# P11517 (Hemoglobin subunit beta-2), Rattus norvegicus

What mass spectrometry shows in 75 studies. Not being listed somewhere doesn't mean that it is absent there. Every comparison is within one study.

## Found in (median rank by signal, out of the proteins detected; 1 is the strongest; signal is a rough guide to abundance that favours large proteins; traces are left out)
- primitive heart tube: #6 of 7100 (1 study)
- heart primordium: #9 of 7200 (1 study)
- spleen: #11 of 2600 (1 study)
- heart ventricle: #21 of 2100 (1 study)
- lung: #44 of 6400 (2 studies, 35 to 53)
- prostate: #49 of 3900 (1 study)
- heart left ventricle: #42 of 1800 (4 studies, 5 to 62)
- spinal cord: #96 of 4600 (2 studies, 16 to 180)
- muscle: #58 of 1400 (1 study)
- kidney: #110 of 5100 (4 studies, 23 to 450)
- skin: #46 of 780 (1 study)
- periodontal ligament: #23 of 190 (1 study)
- heart: #85 of 2000 (12 studies, middle half 37 to 190)
- neocortex: #110 of 3300 (1 study)
- testis: #100 of 2900 (2 studies, 17 to 190)
- colon: #91 of 1800 (1 study)
- liver: #150 of 3300 (11 studies, middle half 46 to 180)
- tibialis anterior muscle: #67 of 640 (1 study)
- hippocampus: #210 of 3100 (9 studies, middle half 190 to 750)
- glomerulus: #290 of 6200 (1 study)
- bronchoalveolar lavage fluid: #83 of 470 (1 study)
- nucleus accumbens: #260 of 4600 (1 study)
- brain: #220 of 3000 (6 studies, 21 to 460)
- skeletal muscle: #170 of 1700 (1 study)
- cerebrospinal fluid: #100 of 480 (1 study)
- kidney tubules: #390 of 5900 (1 study)
- plantaris muscle: #200 of 1100 (1 study)
- retina: #140 of 520 (2 studies, 73 to 210)
- medial amygdala: #440 of 4500 (1 study)
- gastrocnemius muscle: #130 of 400 (1 study)
- blood plasma: #110 of 230 (3 studies, 66 to 190)
- medial prefrontal cortex: #500 of 4500 (1 study)
- frontal cortex: #710 of 6700 (1 study)
- trigeminal ganglion: #640 of 4800 (1 study)
- right ventricle: #290 of 1000 (1 study)
- ovary: #530 of 2400 (1 study)
- visual cortex: #640 of 1900 (1 study)
- ependymal cells: #620 of 1100 (1 study)
- urine: #980 of 1900 (1 study)
- spinal dorsal horn: #1000 of 1700 (1 study)
- lateral septum: #2000 of 3800 (1 study)

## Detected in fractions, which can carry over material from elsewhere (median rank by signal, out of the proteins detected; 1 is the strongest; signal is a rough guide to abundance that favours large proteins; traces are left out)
- precision-cut lung slices, culture medium: #4 of 220 (1 study)
- spleen, extracellular matrix extract: #22 of 480 (1 study)
- liver, microsomes: #160 of 5400 (1 study)
- right ventricle, mitochondria: #160 of 2500 (1 study)
- brain, synaptic vesicles: #240 of 2300 (2 studies, 150 to 330)
- blood plasma, depleted of abundant proteins: #280 of 2900 (2 studies, 68 to 500)
- BxPC-3 cells, extracellular vesicles (Homo sapiens with Rattus norvegicus): #230 of 960 (1 study)
- hippocampus, synaptoneurosomes: #820 of 3800 (1 study)
- frontal cortex, synaptosomes: #1700 of 6700 (1 study)

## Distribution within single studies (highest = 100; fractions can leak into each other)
- spleen 100, heart 84, lung 26, liver 25, down to brain 10
- microvascular fragment spheroids 100, angiotumoroids 29

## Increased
- angiotumoroid (tumor cells plus microvascular fragments) vs tumor cell spheroid [angiotumoroids of primary rat breast tumor cells co-cultured with adipose-derived microvascular fragments in low-attachment culture vs spheroids of primary rat breast tumor cells grown in low-attachment culture]: quantified only in Angiotumoroid (n=4)
- 3 h after oleic acid vs before treatment [lung tissue of rats]: 2-fold (n=3)

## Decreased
- angiotumoroid (tumor cells plus microvascular fragments) vs microvascular fragment spheroid [angiotumoroids of primary rat breast tumor cells co-cultured with adipose-derived microvascular fragments in low-attachment culture vs spheroids of rat adipose-derived microvascular fragments grown in low-attachment culture]: 3.4-fold (n=4)
- TNBS-induced ulcerative colitis vs untreated control [colon tissue of rats]: 2.2-fold (n=3)
- 15 days vs day of myocardial infarction, untreated [heart tissue of rats]: 1.5-fold (n=3)

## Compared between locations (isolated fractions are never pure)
- synaptic vesicle fraction vs synaptosome fraction [Rattus norvegicus brain]: 3.4-fold lower (n=3)
- liver vs brain [Rattus norvegicus]: 2.5-fold higher (n=8, technical repeats)
- skeletal muscle vs liver, both fresh frozen [Rattus norvegicus]: 2.3-fold lower (n=4)
- skeletal muscle vs heart [Rattus norvegicus]: 3.5-fold lower (n=8, technical repeats)
- testis vs liver, both fresh frozen [Rattus norvegicus]: 2.1-fold lower (n=4)